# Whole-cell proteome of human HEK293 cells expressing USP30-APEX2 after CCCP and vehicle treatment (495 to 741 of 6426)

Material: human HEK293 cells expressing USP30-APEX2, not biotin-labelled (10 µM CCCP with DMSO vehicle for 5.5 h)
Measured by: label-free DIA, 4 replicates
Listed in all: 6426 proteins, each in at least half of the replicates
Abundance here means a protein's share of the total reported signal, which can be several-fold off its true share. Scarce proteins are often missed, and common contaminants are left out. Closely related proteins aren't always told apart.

{"gene": "HMGN2", "accession": "P05204", "abundance (%)": 0.033}
{"gene": "PDHA1", "accession": "P08559", "abundance (%)": 0.033}
{"gene": "PSMB1", "accession": "P20618", "abundance (%)": 0.033}
{"gene": "NEDD8", "accession": "Q15843", "abundance (%)": 0.033}
{"gene": "MACROH2A1", "accession": "O75367", "abundance (%)": 0.033}
{"gene": "BTF3L4", "accession": "Q96K17", "abundance (%)": 0.033}
{"gene": "LMAN1", "accession": "P49257", "abundance (%)": 0.033}
{"gene": "SEC61A1", "accession": "P61619", "abundance (%)": 0.033}
{"gene": "ANXA6", "accession": "P08133", "abundance (%)": 0.033}
{"gene": "CAPZA1", "accession": "P52907", "abundance (%)": 0.033}
{"gene": "VPS35", "accession": "Q96QK1", "abundance (%)": 0.032}
{"gene": "DDOST", "accession": "P39656", "abundance (%)": 0.032}
{"gene": "EDF1", "accession": "O60869", "abundance (%)": 0.032}
{"gene": "STT3A", "accession": "P46977", "abundance (%)": 0.032}
{"gene": "DDX17", "accession": "Q92841", "abundance (%)": 0.032}
{"gene": "AIFM1", "accession": "O95831", "abundance (%)": 0.032}
{"gene": "RBM39", "accession": "Q14498", "abundance (%)": 0.032}
{"gene": "PGP", "accession": "A6NDG6", "abundance (%)": 0.032}
{"gene": "UROD", "accession": "P06132", "abundance (%)": 0.032}
{"gene": "XPO1", "accession": "O14980", "abundance (%)": 0.031}
{"gene": "VCL", "accession": "P18206", "abundance (%)": 0.031}
{"gene": "EIF3I", "accession": "Q13347", "abundance (%)": 0.031}
{"gene": "BUB3", "accession": "O43684", "abundance (%)": 0.031}
{"gene": "MCM3", "accession": "P25205", "abundance (%)": 0.031}
{"gene": "SUMO1", "accession": "P63165", "abundance (%)": 0.031}
{"gene": "SNRPA", "accession": "P09012", "abundance (%)": 0.031}
{"gene": "IQGAP1", "accession": "P46940", "abundance (%)": 0.031}
{"gene": "HMGA1", "accession": "P17096", "abundance (%)": 0.031}
{"gene": "OTUB1", "accession": "Q96FW1", "abundance (%)": 0.031}
{"gene": "ISYNA1", "accession": "Q9NPH2", "abundance (%)": 0.031}
{"gene": "TXNDC5", "accession": "Q8NBS9", "abundance (%)": 0.031}
{"gene": "RAB6A", "accession": "P20340", "abundance (%)": 0.031}
{"gene": "FAF1", "accession": "Q9UNN5", "abundance (%)": 0.031}
{"gene": "PSMD8", "accession": "P48556", "abundance (%)": 0.031}
{"gene": "LAMP2", "accession": "P13473", "abundance (%)": 0.03}
{"gene": "U2AF1", "accession": "Q01081", "abundance (%)": 0.03}
{"gene": "CMPK1", "accession": "P30085", "abundance (%)": 0.03}
{"gene": "HDGF", "accession": "P51858", "abundance (%)": 0.03}
{"gene": "HARS1", "accession": "P12081", "abundance (%)": 0.03}
{"gene": "GLOD4", "accession": "Q9HC38", "abundance (%)": 0.03}
{"gene": "MYH10", "accession": "P35580", "abundance (%)": 0.03}
{"gene": "DLAT", "accession": "P10515", "abundance (%)": 0.03}
{"gene": "EPPK1", "accession": "P58107", "abundance (%)": 0.03}
{"gene": "GLUD1", "accession": "P00367", "abundance (%)": 0.03}
{"gene": "DEK", "accession": "P35659", "abundance (%)": 0.03}
{"gene": "CACYBP", "accession": "Q9HB71", "abundance (%)": 0.03}
{"gene": "SF3B1", "accession": "O75533", "abundance (%)": 0.03}
{"gene": "PIK3AP1", "accession": "Q6ZUJ8", "abundance (%)": 0.03}
{"gene": "RALY", "accession": "Q9UKM9", "abundance (%)": 0.03}
{"gene": "TRA2B", "accession": "P62995", "abundance (%)": 0.03}
{"gene": "SDHA", "accession": "P31040", "abundance (%)": 0.03}
{"gene": "RNH1", "accession": "P13489", "abundance (%)": 0.03}
{"gene": "UBE2I", "accession": "P63279", "abundance (%)": 0.03}
{"gene": "UBE2D2", "accession": "P62837", "abundance (%)": 0.03}
{"gene": "BZW2", "accession": "Q9Y6E2", "abundance (%)": 0.029}
{"gene": "SAE1", "accession": "Q9UBE0", "abundance (%)": 0.029}
{"gene": "PSMD14", "accession": "O00487", "abundance (%)": 0.029}
{"gene": "RTCB", "accession": "Q9Y3I0", "abundance (%)": 0.029}
{"gene": "CNPY2", "accession": "Q9Y2B0", "abundance (%)": 0.029}
{"gene": "SSRP1", "accession": "Q08945", "abundance (%)": 0.029}
{"gene": "DNPH1", "accession": "O43598", "abundance (%)": 0.029}
{"gene": "SARS1", "accession": "P49591", "abundance (%)": 0.029}
{"gene": "GRB2", "accession": "P62993", "abundance (%)": 0.029}
{"gene": "RPS21", "accession": "P63220", "abundance (%)": 0.029}
{"gene": "IRS4", "accession": "O14654", "abundance (%)": 0.029}
{"gene": "EIF2S2", "accession": "P20042", "abundance (%)": 0.029}
{"gene": "SRSF6", "accession": "Q13247", "abundance (%)": 0.029}
{"gene": "PSMD13", "accession": "Q9UNM6", "abundance (%)": 0.029}
{"gene": "ACAT2", "accession": "Q9BWD1", "abundance (%)": 0.029}
{"gene": "GATD3", "accession": "P0DPI2", "abundance (%)": 0.029}
{"gene": "LBR", "accession": "Q14739", "abundance (%)": 0.029}
{"gene": "LARS1", "accession": "Q9P2J5", "abundance (%)": 0.029}
{"gene": "FBL", "accession": "P22087", "abundance (%)": 0.029}
{"gene": "SSR1", "accession": "P43307", "abundance (%)": 0.029}
{"gene": "EWSR1", "accession": "Q01844", "abundance (%)": 0.029}
{"gene": "RBM3", "accession": "P98179", "abundance (%)": 0.028}
{"gene": "ANP32E", "accession": "Q9BTT0", "abundance (%)": 0.028}
{"gene": "QARS1", "accession": "P47897", "abundance (%)": 0.028}
{"gene": "PPIF", "accession": "P30405", "abundance (%)": 0.028}
{"gene": "ZNF207", "accession": "O43670", "abundance (%)": 0.028}
{"gene": "PDCD6IP", "accession": "Q8WUM4", "abundance (%)": 0.028}
{"gene": "ACO2", "accession": "Q99798", "abundance (%)": 0.028}
{"gene": "MAP4", "accession": "P27816", "abundance (%)": 0.028}
{"gene": "AARS1", "accession": "P49588", "abundance (%)": 0.028}
{"gene": "ATP5PB", "accession": "P24539", "abundance (%)": 0.028}
{"gene": "PSMC5", "accession": "P62195", "abundance (%)": 0.028}
{"gene": "PPP2CA", "accession": "P67775", "abundance (%)": 0.028}
{"gene": "PSMC2", "accession": "P35998", "abundance (%)": 0.028}
{"gene": "TMEM109", "accession": "Q9BVC6", "abundance (%)": 0.028}
{"gene": "API5", "accession": "Q9BZZ5", "abundance (%)": 0.028}
{"gene": "PSMD7", "accession": "P51665", "abundance (%)": 0.028}
{"gene": "PRPF8", "accession": "Q6P2Q9", "abundance (%)": 0.028}
{"gene": "ISOC1", "accession": "Q96CN7", "abundance (%)": 0.028}
{"gene": "CAPZB", "accession": "P47756", "abundance (%)": 0.028}
{"gene": "HLA-C", "accession": "P10321", "abundance (%)": 0.028}
{"gene": "LTA4H", "accession": "P09960", "abundance (%)": 0.028}
{"gene": "MARS1", "accession": "P56192", "abundance (%)": 0.027}
{"gene": "EIF3C", "accession": "Q99613", "abundance (%)": 0.027}
{"gene": "RPS17", "accession": "P08708", "abundance (%)": 0.027}
{"gene": "RCC1", "accession": "P18754", "abundance (%)": 0.027}
{"gene": "ETF1", "accession": "P62495", "abundance (%)": 0.027}
{"gene": "SEC61B", "accession": "P60468", "abundance (%)": 0.027}
{"gene": "U2AF2", "accession": "P26368", "abundance (%)": 0.027}
{"gene": "RTN4", "accession": "Q9NQC3", "abundance (%)": 0.027}
{"gene": "PSME1", "accession": "Q06323", "abundance (%)": 0.027}
{"gene": "ESD", "accession": "P10768", "abundance (%)": 0.027}
{"gene": "MAPK1", "accession": "P28482", "abundance (%)": 0.027}
{"gene": "SF3B2", "accession": "Q13435", "abundance (%)": 0.027}
{"gene": "DCTPP1", "accession": "Q9H773", "abundance (%)": 0.027}
{"gene": "HSD17B12", "accession": "Q53GQ0", "abundance (%)": 0.027}
{"gene": "RTN3", "accession": "O95197", "abundance (%)": 0.027}
{"gene": "YARS1", "accession": "P54577", "abundance (%)": 0.027}
{"gene": "RBM8A", "accession": "Q9Y5S9", "abundance (%)": 0.027}
{"gene": "WDR77", "accession": "Q9BQA1", "abundance (%)": 0.027}
{"gene": "CTPS1", "accession": "P17812", "abundance (%)": 0.027}
{"gene": "ATAD3A", "accession": "Q9NVI7", "abundance (%)": 0.027}
{"gene": "MYBBP1A", "accession": "Q9BQG0", "abundance (%)": 0.027}
{"gene": "PAFAH1B3", "accession": "Q15102", "abundance (%)": 0.026}
{"gene": "MAT2A", "accession": "P31153", "abundance (%)": 0.026}
{"gene": "TCOF1", "accession": "Q13428", "abundance (%)": 0.026}
{"gene": "FH", "accession": "P07954", "abundance (%)": 0.026}
{"gene": "TCERG1", "accession": "O14776", "abundance (%)": 0.026}
{"gene": "BASP1", "accession": "P80723", "abundance (%)": 0.026}
{"gene": "PNP", "accession": "P00491", "abundance (%)": 0.026}
{"gene": "MAVS", "accession": "Q7Z434", "abundance (%)": 0.026}
{"gene": "RPN2", "accession": "P04844", "abundance (%)": 0.026}
{"gene": "PIN4", "accession": "Q9Y237", "abundance (%)": 0.026}
{"gene": "TFAM", "accession": "Q00059", "abundance (%)": 0.026}
{"gene": "PFAS", "accession": "O15067", "abundance (%)": 0.026}
{"gene": "PRPS2", "accession": "P11908", "abundance (%)": 0.026}
{"gene": "VAPA", "accession": "Q9P0L0", "abundance (%)": 0.026}
{"gene": "AHNAK", "accession": "Q09666", "abundance (%)": 0.026}
{"gene": "IPO7", "accession": "O95373", "abundance (%)": 0.026}
{"gene": "VARS1", "accession": "P26640", "abundance (%)": 0.026}
{"gene": "SLIRP", "accession": "Q9GZT3", "abundance (%)": 0.026}
{"gene": "EIF3K", "accession": "Q9UBQ5", "abundance (%)": 0.026}
{"gene": "UQCRC1", "accession": "P31930", "abundance (%)": 0.026}
{"gene": "RAC1", "accession": "P63000", "abundance (%)": 0.026}
{"gene": "SRRT", "accession": "Q9BXP5", "abundance (%)": 0.026}
{"gene": "GNB4", "accession": "Q9HAV0", "abundance (%)": 0.026}
{"gene": "PSMC6", "accession": "P62333", "abundance (%)": 0.025}
{"gene": "CTSD", "accession": "P07339", "abundance (%)": 0.025}
{"gene": "IDH3A", "accession": "P50213", "abundance (%)": 0.025}
{"gene": "NUDT21", "accession": "O43809", "abundance (%)": 0.025}
{"gene": "PSIP1", "accession": "O75475", "abundance (%)": 0.025}
{"gene": "CAD", "accession": "P27708", "abundance (%)": 0.025}
{"gene": "ELOB", "accession": "Q15370", "abundance (%)": 0.025}
{"gene": "APMAP", "accession": "Q9HDC9", "abundance (%)": 0.025}
{"gene": "LRRC47", "accession": "Q8N1G4", "abundance (%)": 0.025}
{"gene": "GCN1", "accession": "Q92616", "abundance (%)": 0.025}
{"gene": "NAMPT", "accession": "P43490", "abundance (%)": 0.025}
{"gene": "NUP210", "accession": "Q8TEM1", "abundance (%)": 0.025}
{"gene": "DUT", "accession": "P33316", "abundance (%)": 0.025}
{"gene": "PCBD1", "accession": "P61457", "abundance (%)": 0.025}
{"gene": "PRMT5", "accession": "O14744", "abundance (%)": 0.025}
{"gene": "SLC1A5", "accession": "Q15758", "abundance (%)": 0.025}
{"gene": "CKAP4", "accession": "Q07065", "abundance (%)": 0.025}
{"gene": "APEX1", "accession": "P27695", "abundance (%)": 0.025}
{"gene": "PSMD6", "accession": "Q15008", "abundance (%)": 0.025}
{"gene": "PGLS", "accession": "O95336", "abundance (%)": 0.025}
{"gene": "EIF3F", "accession": "O00303", "abundance (%)": 0.025}
{"gene": "CMBL", "accession": "Q96DG6", "abundance (%)": 0.025}
{"gene": "S100A11", "accession": "P31949", "abundance (%)": 0.025}
{"gene": "SMC3", "accession": "Q9UQE7", "abundance (%)": 0.025}
{"gene": "CIAPIN1", "accession": "Q6FI81", "abundance (%)": 0.025}
{"gene": "HNRNPH3", "accession": "P31942", "abundance (%)": 0.025}
{"gene": "RANGAP1", "accession": "P46060", "abundance (%)": 0.024}
{"gene": "EIF1AY/EIF1AX", "accession": "O14602", "abundance (%)": 0.024}
{"gene": "SNRPF", "accession": "P62306", "abundance (%)": 0.024}
{"gene": "PDHB", "accession": "P11177", "abundance (%)": 0.024}
{"gene": "ARF4", "accession": "P18085", "abundance (%)": 0.024}
{"gene": "NANS", "accession": "Q9NR45", "abundance (%)": 0.024}
{"gene": "CHMP4B", "accession": "Q9H444", "abundance (%)": 0.024}
{"gene": "EMG1", "accession": "Q92979", "abundance (%)": 0.024}
{"gene": "CRKL", "accession": "P46109", "abundance (%)": 0.024}
{"gene": "HDLBP", "accession": "Q00341", "abundance (%)": 0.024}
{"gene": "VPS26A", "accession": "O75436", "abundance (%)": 0.024}
{"gene": "MCM7", "accession": "P33993", "abundance (%)": 0.024}
{"gene": "MPST", "accession": "P25325", "abundance (%)": 0.024}
{"gene": "IARS1", "accession": "P41252", "abundance (%)": 0.024}
{"gene": "CPNE3", "accession": "O75131", "abundance (%)": 0.024}
{"gene": "NCK1", "accession": "P16333", "abundance (%)": 0.024}
{"gene": "SAFB", "accession": "Q15424", "abundance (%)": 0.024}
{"gene": "ABCF2", "accession": "Q9UG63", "abundance (%)": 0.024}
{"gene": "AGK", "accession": "Q53H12", "abundance (%)": 0.024}
{"gene": "EIF2S3", "accession": "P41091", "abundance (%)": 0.024}
{"gene": "CDC42", "accession": "P60953", "abundance (%)": 0.024}
{"gene": "MCM6", "accession": "Q14566", "abundance (%)": 0.024}
{"gene": "GSPT2", "accession": "Q8IYD1", "abundance (%)": 0.024}
{"gene": "SNRNP200", "accession": "O75643", "abundance (%)": 0.024}
{"gene": "CDV3", "accession": "Q9UKY7", "abundance (%)": 0.024}
{"gene": "ACTN4", "accession": "O43707", "abundance (%)": 0.024}
{"gene": "TRIR", "accession": "Q9BQ61", "abundance (%)": 0.023}
{"gene": "LMNA", "accession": "P02545", "abundance (%)": 0.023}
{"gene": "STUB1", "accession": "Q9UNE7", "abundance (%)": 0.023}
{"gene": "SYAP1", "accession": "Q96A49", "abundance (%)": 0.023}
{"gene": "PGAM5", "accession": "Q96HS1", "abundance (%)": 0.023}
{"gene": "DENR", "accession": "O43583", "abundance (%)": 0.023}
{"gene": "ATXN10", "accession": "Q9UBB4", "abundance (%)": 0.023}
{"gene": "DDX46", "accession": "Q7L014", "abundance (%)": 0.023}
{"gene": "SLC3A2", "accession": "P08195", "abundance (%)": 0.023}
{"gene": "TFG", "accession": "Q92734", "abundance (%)": 0.023}
{"gene": "CPSF6", "accession": "Q16630", "abundance (%)": 0.023}
{"gene": "ATXN2L", "accession": "Q8WWM7", "abundance (%)": 0.023}
{"gene": "ACTR2", "accession": "P61160", "abundance (%)": 0.023}
{"gene": "DDX6", "accession": "P26196", "abundance (%)": 0.023}
{"gene": "NDUFV2", "accession": "P19404", "abundance (%)": 0.023}
{"gene": "G6PD", "accession": "P11413", "abundance (%)": 0.023}
{"gene": "RNPS1", "accession": "Q15287", "abundance (%)": 0.023}
{"gene": "FARSB", "accession": "Q9NSD9", "abundance (%)": 0.023}
{"gene": "ARL8B", "accession": "Q9NVJ2", "abundance (%)": 0.023}
{"gene": "MCM4", "accession": "P33991", "abundance (%)": 0.023}
{"gene": "BLMH", "accession": "Q13867", "abundance (%)": 0.023}
{"gene": "PYGB", "accession": "P11216", "abundance (%)": 0.023}
{"gene": "SFXN1", "accession": "Q9H9B4", "abundance (%)": 0.023}
{"gene": "MAP2K1", "accession": "Q02750", "abundance (%)": 0.023}
{"gene": "ALDH9A1", "accession": "P49189", "abundance (%)": 0.023}
{"gene": "TBCB", "accession": "Q99426", "abundance (%)": 0.023}
{"gene": "GOT1", "accession": "P17174", "abundance (%)": 0.023}
{"gene": "HGS", "accession": "O14964", "abundance (%)": 0.023}
{"gene": "RNPEP", "accession": "Q9H4A4", "abundance (%)": 0.023}
{"gene": "ADH5", "accession": "P11766", "abundance (%)": 0.023}
{"gene": "NOC3L", "accession": "Q8WTT2", "abundance (%)": 0.023}
{"gene": "SNRPC", "accession": "P09234", "abundance (%)": 0.023}
{"gene": "SORD", "accession": "Q00796", "abundance (%)": 0.023}
{"gene": "TTLL12", "accession": "Q14166", "abundance (%)": 0.022}
{"gene": "USP5", "accession": "P45974", "abundance (%)": 0.022}
{"gene": "SSR4", "accession": "P51571", "abundance (%)": 0.022}
{"gene": "PPP1CA", "accession": "P62136", "abundance (%)": 0.022}
{"gene": "LARP1", "accession": "Q6PKG0", "abundance (%)": 0.022}
{"gene": "ADSS2", "accession": "P30520", "abundance (%)": 0.022}
{"gene": "ARMT1", "accession": "Q9H993", "abundance (%)": 0.022}
{"gene": "GOLGB1", "accession": "Q14789", "abundance (%)": 0.022}
{"gene": "SMS", "accession": "P52788", "abundance (%)": 0.022}
{"gene": "RBBP4", "accession": "Q09028", "abundance (%)": 0.022}
{"gene": "GET3", "accession": "O43681", "abundance (%)": 0.022}
{"gene": "RECQL", "accession": "P46063", "abundance (%)": 0.022}
{"gene": "RFC5", "accession": "P40937", "abundance (%)": 0.022}
{"gene": "RDX", "accession": "P35241", "abundance (%)": 0.022}
{"gene": "AKR1A1", "accession": "P14550", "abundance (%)": 0.022}
{"gene": "DLD", "accession": "P09622", "abundance (%)": 0.022}
{"gene": "ALDH2", "accession": "P05091", "abundance (%)": 0.022}
{"gene": "MYG1", "accession": "Q9HB07", "abundance (%)": 0.022}
{"gene": "SEPTIN2", "accession": "Q15019", "abundance (%)": 0.022}
{"gene": "RBM14", "accession": "Q96PK6", "abundance (%)": 0.022}
{"gene": "DNAJC7", "accession": "Q99615", "abundance (%)": 0.022}
{"gene": "APEH", "accession": "P13798", "abundance (%)": 0.022}